Drosophila melanogaster Zw10, Centromere/kinetochore protein zw10

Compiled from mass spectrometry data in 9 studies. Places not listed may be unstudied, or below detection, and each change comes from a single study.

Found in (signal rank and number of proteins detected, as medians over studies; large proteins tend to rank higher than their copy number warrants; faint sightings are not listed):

* preblastoderm embryo extract  rank 700 of 2500 (1 study)
* prepupa  rank 1500 of 6900 (1 study)
* S2R+ cells  rank 1800 of 4200 (1 study)
* midgut  rank 1600 of 2400 (1 study)
* larva  rank 2700 of 5000 (1 study)
* testis  rank 3000 of 5700 (1 study)
* whole body  rank 3000 of 4900 (2 studies, 2200 to 3800)

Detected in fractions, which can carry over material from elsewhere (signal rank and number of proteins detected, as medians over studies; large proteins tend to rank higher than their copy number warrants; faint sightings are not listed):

* Kc167 cells, nucleus  rank 970 of 3600 (1 study)

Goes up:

* P. entomophila infection (6 h) vs uninfected, in dissected guts of adult male Drosophila melanogaster: 1.8-fold (n=5)